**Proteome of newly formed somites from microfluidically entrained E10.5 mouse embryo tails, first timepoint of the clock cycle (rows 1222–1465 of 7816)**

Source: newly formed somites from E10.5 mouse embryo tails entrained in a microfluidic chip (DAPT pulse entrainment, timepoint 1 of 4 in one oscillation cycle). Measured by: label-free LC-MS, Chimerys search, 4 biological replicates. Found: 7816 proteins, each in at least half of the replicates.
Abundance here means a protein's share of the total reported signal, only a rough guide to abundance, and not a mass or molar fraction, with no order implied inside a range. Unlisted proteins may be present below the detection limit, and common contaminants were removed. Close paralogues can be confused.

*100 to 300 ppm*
Akr1a1 – Putative uncharacterized protein [Q3UJW9]
Ap2a2 – MKIAA0899 protein [Q69ZW4]
Ap3b1 – AP-3 complex subunit beta-1 [Q9Z1T1]
Arih1 – E3 ubiquitin-protein ligase ARIH1 [Q9Z1K5]
Atp2b1 – Plasma membrane calcium-transporting ATPase 1 [G5E829]
Atpif1 – ATPase inhibitor, mitochondrial [E9PV44]
Casp6 – Caspase-6 [O08738]
Ccdc124 – Coiled-coil domain-containing protein 124 [Q9D8X2]
Cdc42bpb – CDC42 binding protein kinase beta [B2RQQ7]
Cdc73 – Parafibromin [Q8JZM7]
Chd1 – Chromodomain-helicase-DNA-binding protein 1 [P40201]
Clint1 – Clathrin interactor 1 [Q5SUH7]
Cluh – Clustered mitochondria protein homolog [A0A0R4J140]
COX2 – Cytochrome c oxidase subunit 2 [A0A075DC90]
Cox6b1 – Cytochrome c oxidase subunit 6B1 [P56391]
Cpne3 – Copine-3 [Q8BT60]
Cpsf3 – Putative uncharacterized protein [Q3U057]
Ctr9 – RNA polymerase-associated protein CTR9 homolog [Q62018]
Cyb5a – Cytochrome b-5, isoform CRA_d [Q544Z9]
Cyc1 – Cytochrome c1, heme protein, mitochondrial [Q9D0M3]
Dbnl – Drebrin-like protein [Q62418]
Ddi2 – Protein DDI1 homolog 2 [A2ADY9]
Ddx18 – RNA helicase [B2RUM8]
Ddx27 – Probable ATP-dependent RNA helicase DDX27 [Q921N6]
Dhx29 – ATP-dependent RNA helicase DHX29 [Q6PGC1]
Dnajc2 – DnaJ homolog subfamily C member 2 [P54103]
Dnajc9 – DnaJ homolog subfamily C member 9 [Q91WN1]
Drg2 – Developmentally-regulated GTP-binding protein 2 [Q9QXB9]
Edf1 – Endothelial differentiation-related factor 1 [Q9JMG1]
Eif3k – Eukaryotic translation initiation factor 3 subunit K [Q9DBZ5]
Eif6 – Eukaryotic translation initiation factor 6 [Q3U818]
Ergic3 – Endoplasmic reticulum-Golgi intermediate compartment protein 3 [Q9CQE7]
Exosc10 – Exosome complex component 10 [P56960]
Fat1 – FAT atypical cadherin 1 [A0A1L1SQU7]
Gdi1 – Rab GDP dissociation inhibitor alpha [P50396]
Gfm1 – Elongation factor G, mitochondrial [Q8K0D5]
Gmfb – Glia maturation factor beta [A7VJ98]
Gmpr2 – GMP reductase 2 [Q99L27]
Gpx1 – Glutathione peroxidase 1 [P11352]
Gsk3b – Glycogen synthase kinase-3 beta [E9QAQ5]
Heatr1 – HEAT repeat containing 1 [G3X9B1]
Hirip3 – HIRA-interacting protein 3 [Q8BLH7]
Itpa – Inosine triphosphate pyrophosphatase [Q9D892]
Kif11 – Kinesin-like protein KIF11 [Q6P9P6]
Klc1 – Kinesin light chain 1 [Q8CD76]
Kpna6 – Importin subunit alpha [Q8BH30]
Krt18 – Keratin, type I cytoskeletal 18 [P05784]
Lcp1 – Putative uncharacterized protein [Q3TJX0]
Lig3 – DNA ligase [K4DI59]
Mat2b – Methionine adenosyltransferase 2 subunit beta [Q99LB6]
Mccc1 – Methylcrotonoyl-CoA carboxylase subunit alpha, mitochondrial [Q99MR8]
Mtdh – Protein LYRIC [Q80WJ7]
Ndufa10 – NADH dehydrogenase [ubiquinone] 1 alpha subcomplex subunit 10, mitochondrial [Q99LC3]
Nit1 – Deaminated glutathione amidase [Q8VDK1]
Nob1 – NIN1/RPN12 binding protein 1 homolog (S. cerevisiae) [Q148S3]
Nudcd2 – NudC domain-containing protein 2 [Q9CQ48]
Nup54 – Nuclear pore complex protein Nup54 [Q8BTS4]
Nup85 – Nuclear pore complex protein Nup85 [Q8R480]
Nvl – Nuclear valosin-containing protein-like [Q9DBY8]
Pafah1b3 – Platelet-activating factor acetylhydrolase, isoform 1b, alpha1 subunit, isoform CRA_a [Q3TJC2]
Pbdc1 – Protein PBDC1 [Q9D0B6]
Pdgfra – Platelet-derived growth factor receptor alpha [P26618]
Pgls – 6-phosphogluconolactonase [Q9CQ60]
Pitpnb – Phosphatidylinositol transfer protein beta isoform [Q8JZZ5]
Pls3 – Putative uncharacterized protein [Q3UJG9]
Pmpca – Mitochondrial-processing peptidase subunit alpha [Q9DC61]
Ppp2r5d – Protein phosphatase 2, regulatory subunit B (B56), delta isoform, isoform CRA_a [Q7TNL5]
Prkra – Interferon-inducible double-stranded RNA-dependent protein kinase activator A [Q9WTX2]
Pum1 – Putative uncharacterized protein [Q3UR00]
Pum2 – Pumilio homolog 2 [Q3UR91]
Pum3 – Pumilio homolog 3 [A0A0N4SUH4]
Rab5c – Putative uncharacterized protein [Q3TJ39]
Rad50 – DNA repair protein RAD50 [Q5SV02]
Rbm10 – RNA-binding protein 10 [Q99KG3]
Rbm22 – Pre-mRNA-splicing factor RBM22 [Q8BHS3]
Rbm28 – RNA-binding protein 28 [Q8CGC6]
Rbm6 – RNA-binding motif protein 6 [S4R1W5]
Rbp1 – Putative uncharacterized protein [Q58EU7]
Rif1 – Telomere-associated protein RIF1 [Q6PR54]
Rnmt – mRNA cap guanine-N(7) methyltransferase [Q9D0L8]
Rnpep – Aminopeptidase B [Q8VCT3]
Rrs1 – MKIAA0112 protein [Q80U76]
S100a11 – Protein S100-A11 [P50543]
Sall1 – Sal-like 1 (Drosophila) [Q6P5E3]
Sbds – Ribosome maturation protein SBDS [P70122]
Scaf1 – Splicing factor, arginine/serine-rich 19 [Q5U4C3]
Sf3a2 – Splicing factor 3A subunit 2 [G3UVU2]
Sf3b6 – Splicing factor 3B subunit 6 [P59708]
Sfxn1 – Sideroflexin-1 [Q99JR1]
Slk – Slk protein [A2RRK3]
Spcs2 – Signal peptidase complex subunit 2 [Q9CYN2]
Stag2 – Cohesin subunit SA-2 [A2AFF6]
Stt3a – Uncharacterized protein [A0A1S6GWK0]
Sucla2 – Succinate-CoA ligase subunit beta [Q3U6C7]
Sympk – Symplekin [Q80X82]
Tbl3 – Transducin beta-like protein 3 [Q8C4J7]
Thoc1 – THO complex subunit 1 [Q8R3N6]
Tial1 – Nucleolysin TIAR [P70318]
Timm44 – Mitochondrial import inner membrane translocase subunit TIM44 [O35857]
Timm50 – Mitochondrial import inner membrane translocase subunit TIM50 [Q9D880]
Tpd52l2 – Tumor protein D54 [Q9CYZ2]
Trmt1 – tRNA (guanine(26)-N(2))-dimethyltransferase [Q3TX08]
Txndc12 – Thioredoxin domain-containing protein 12 [Q9CQU0]
Ube2l3 – Putative uncharacterized protein [Q3TIH9]
Uchl1 – Ubiquitin carboxyl-terminal hydrolase isozyme L1 [Q9R0P9]
Ugp2 – UTP--glucose-1-phosphate uridylyltransferase [Q91ZJ5]
Uqcrh – Cytochrome b-c1 complex subunit 6, mitochondrial [P99028]
Usp10 – Ubiquitin carboxyl-terminal hydrolase 10 [P52479]
Utrn – Utrophin [E9Q6R7]
Vasp – Vasodilator-stimulated phosphoprotein [P70460]
Vrk1 – Serine/threonine-protein kinase VRK1 [Q80X41]
Wdr3 – WD repeat-containing protein 3 [Q8BHB4]
Wdr43 – WD repeat-containing protein 43 [Q6ZQL4]
Wdr77 – Methylosome protein WDR77 [Q99J09]
Xpnpep1 – Putative uncharacterized protein [Q3UE92]
Zfp326 – Zinc finger protein 326 [A0A0R4J098]
Zfr – Zinc finger RNA-binding protein [O88532]
Zmym2 – Zinc finger MYM-type protein 2 [Q9CU65]
Zmym4 – Zinc finger MYM-type protein 4 [A2A791]
Zmynd8 – Zinc finger, MYND-type-containing 8 [A2A483]
Znf22 – Zinc finger protein 22 [Q9ERU3]

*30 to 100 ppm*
Adrm1 – Uncharacterized protein [A0A1S6GWG3]
Agps – Alkylglycerone-phosphate synthase [A2AL50]
Aldh9a1 – Gamma-aminobutyraldehyde dehydrogenase [A7VL18]
Arfgap2 – ADP-ribosylation factor GTPase-activating protein 2 [Q99K28]
Arglu1 – Arginine and glutamate-rich protein 1 [Q3UL36]
Arid3a – AT-rich interactive domain-containing protein 3A [Q62431]
Arid3b – AT-rich interactive domain-containing protein 3B [Q9Z1N7]
Ash2l – Putative uncharacterized protein [Q3UJY9]
Atp6v1e1 – V-type proton ATPase subunit E 1 [P50518]
Bag6 – Large proline-rich protein BAG6 [Q9Z1R2]
Bcap31 – Putative uncharacterized protein [Q3U9U5]
Bop1 – Ribosome biogenesis protein BOP1 [P97452]
Brix1 – Ribosome biogenesis protein BRX1 homolog [Q9DCA5]
Bysl – Bystin [O54825]
Ca2 – Carbonic anhydrase 2 [P00920]
Cdc16 – CDC16 cell division cycle 16 homolog (S. cerevisiae), isoform CRA_e [Q3TI84]
Cep131 – 5-azacytidine induced gene 1 [B1AXI9]
Ckb – Creatine kinase B-type [Q04447]
Clstn1 – Calsyntenin-1 [Q9EPL2]
Clta – Clathrin light chain [Q6PFA2]
Copg2 – Coatomer subunit gamma-2 [Q9QXK3]
Cpsf2 – Cleavage and polyadenylation specificity factor subunit 2 [O35218]
Cstf3 – Cleavage stimulation factor subunit 3 [Q99LI7]
Ctsd – Putative uncharacterized protein [Q8C243]
Cul7 – Cullin 7 [A9C491]
Ddx50 – DEAD (Asp-Glu-Ala-Asp) box polypeptide 50 [Q5BKP5]
Dhx8 – Putative uncharacterized protein [Q3UQQ4]
Dicer1 – Endoribonuclease Dicer [F8VQ54]
Dido1 – Death-inducer obliterator 1 [Q8C9B9]
Dnajc3 – DnaJ homolog subfamily C member 3 [Q91YW3]
Dpf2 – Zinc finger protein ubi-d4 [Q61103]
Dynll1 – Dynein light chain 1, cytoplasmic [P63168]
Eci1 – Enoyl-CoA delta isomerase 1, mitochondrial [P42125]
Eif1ax – Eukaryotic translation initiation factor 1A, X-chromosomal [Q8BMJ3]
Eif2b3 – Eukaryotic translation initiation factor 2B, subunit 3 [B1AUN2]
Emd – Emerin [A2AM95]
Eps15l1 – Epidermal growth factor receptor substrate 15-like 1 [Q60902]
Erp29 – Endoplasmic reticulum resident protein 29 [P57759]
Fmr1 – Synaptic functional regulator FMR1 [E9QAT0]
Fto – Alpha-ketoglutarate-dependent dioxygenase FTO [Q8BGW1]
Ftsj3 – pre-rRNA 2'-O-ribose RNA methyltransferase FTSJ3 [Q9DBE9]
Gatad2a – Transcriptional repressor p66 alpha [E9QMN5]
Gm21992 – RNA-binding protein 14 [F7BGR7]
Gmpr – GMP reductase 1 [Q9DCZ1]
Golgb1 – Golgi autoantigen, golgin subfamily b, macrogolgin 1 [E9PVZ8]
Gstm1 – Glutathione S-transferase Mu 1 [P10649]
Hat1 – Histone acetyltransferase type B catalytic subunit [Q8BY71]
Hspa14 – Heat shock 70 kDa protein 14 [Q99M31]
Igf1r – Insulin-like growth factor 1 receptor [Q60751]
Irf2bp1 – Interferon regulatory factor 2-binding protein 1 [Q8R3Y8]
Kdm5b – Lysine-specific demethylase 5B [Q80Y84]
Khdrbs3 – KH domain-containing, RNA-binding, signal transduction-associated protein 3 [Q9R226]
Kif2c – Kinesin-like protein [Q8BU22]
Las1l – Ribosomal biogenesis protein LAS1L [A2BE28]
Lin28a – Protein lin-28 homolog A [Q8K3Y3]
Lman1 – Putative uncharacterized protein [Q3U944]
Lsm14a – Protein LSM14 homolog A [Q8K2F8]
Lypla2 – Acyl-protein thioesterase 2 [Q9WTL7]
Map1s – Microtubule-associated protein 1S [Q8C052]
Map4k4 – Mitogen-activated protein kinase kinase kinase kinase 4 [A0A0A6YW53]
Mapk3 – Mitogen-activated protein kinase 3 [Q63844]
Metap1 – Methionine aminopeptidase 1 [Q8BP48]
Mia3 – Transport and Golgi organization protein 1 homolog [Q8BI84]
Mlec – Malectin [Q6ZQI3]
Msi2 – RNA-binding protein Musashi homolog 2 [Q920Q6]
Ncbp1 – Nuclear cap-binding protein subunit 1 [Q3UYV9]
Nckap1 – Nck-associated protein 1 [A2AS98]
Ndufa4 – Cytochrome c oxidase subunit NDUFA4 [Q62425]
Ndufb10 – NADH dehydrogenase [ubiquinone] 1 beta subcomplex subunit 10 [Q9DCS9]
Ndufs3 – NADH dehydrogenase [ubiquinone] iron-sulfur protein 3, mitochondrial [Q9DCT2]
Nifk – MKI67 FHA domain-interacting nucleolar phosphoprotein [Q91VE6]
Nmt1 – Glycylpeptide N-tetradecanoyltransferase 1 [O70310]
Nol6 – Nucleolar protein 6 [Q8R5K4]
Nomo1 – BOS complex subunit NOMO1 [Q6GQT9]
Nop16 – Nucleolar protein 16 [Q9CPT5]
Nt5c2 – Cytosolic purine 5'-nucleotidase [E9Q9M1]
Nup160 – Nuclear pore complex protein Nup160 [Q9Z0W3]
Ogfr – Opioid growth factor receptor [Q80UU6]
Papola – Putative uncharacterized protein [Q3V141]
Pepd – Peptidase D [A2RS23]
Pfdn5 – Putative uncharacterized protein [Q6ZWY7]
Pgam5 – Serine/threonine-protein phosphatase PGAM5, mitochondrial [Q8BX10]
Phip – PH-interacting protein [F8VQ93]
Picalm – MKIAA4114 protein [Q570Z8]
Pitpna – Putative uncharacterized protein [Q3TGI6]
Pogz – Pogo transposable element with ZNF domain [B9EIG6]
Polr2e – DNA-directed RNA polymerases I, II, and III subunit RPABC1 [Q80UW8]
Ppih – Peptidyl-prolyl cis-trans isomerase [Q4G0C5]
Ppp1r7 – Protein phosphatase 1 regulatory subunit 7 [Q3UM45]
Prpf31 – U4/U6 small nuclear ribonucleoprotein Prp31 [Q8CCF0]
Ptpa – Serine/threonine-protein phosphatase 2A activator [P58389]
Rab2a – RAB2, member RAS oncogene family [Q0PD65]
Rab4a – Ras-related protein Rab-4A [P56371]
Rbbp6 – E3 ubiquitin-protein ligase RBBP6 [P97868]
Rfc1 – Replication factor C subunit 1 [Q5U4B1]
Rhog – Putative uncharacterized protein [Q3UDZ1]
Rnf114 – E3 ubiquitin-protein ligase RNF114 [Q9ET26]
Rnf2 – E3 ubiquitin-protein ligase RING2 [Q9CQJ4]
Rpa2 – Replication protein A 32 kDa subunit [Q62193]
Rsf1 – Remodeling and spacing factor 1 [E9PWW9]
Samhd1 – Deoxynucleoside triphosphate triphosphohydrolase SAMHD1 [Q60710]
Scp2 – Sterol carrier protein 2 [P32020]
Sec23ip – SEC23-interacting protein [G3X928]
Sec61b – Protein transport protein Sec61 subunit beta [Q9CQS8]
Seh1l – Nucleoporin SEH1 [Q8R2U0]
Sfr1 – Swi5-dependent recombination DNA repair protein 1 homolog [Q8BP27]
Sgpl1 – Putative uncharacterized protein [Q3UDJ2]
Slc25a11 – Putative uncharacterized protein [Q5SX53]
Smc5 – Structural maintenance of chromosomes protein 5 [Q8CG46]
Sms – Spermine synthase [P97355]
Tenm4 – Teneurin-4 [Q3UHK6]
Thoc2 – THO complex subunit 2 [B1AZI6]
Timm13 – Mitochondrial import inner membrane translocase subunit Tim13 [P62075]
Tmed7 – Transmembrane p24-trafficking protein 7 [D3YZZ5]
Tmem132c – Transmembrane protein 132C [E9QP73]
Tsnax – Translin-associated protein X [Q9QZE7]
Uba3 – NEDD8-activating enzyme E1 catalytic subunit [Q8C878]
Ubl4a – Ubiquitin-like protein GDX [Q684Q9]
Ubr5 – E3 ubiquitin-protein ligase UBR5 [E9Q2H1]
Vbp1 – Prefoldin subunit 3 [P61759]
Wdr12 – Ribosome biogenesis protein WDR12 [Q4V9X1]
Wdr5 – WD repeat-containing protein 5 [P61965]
Xab2 – Putative uncharacterized protein [Q3UKP5]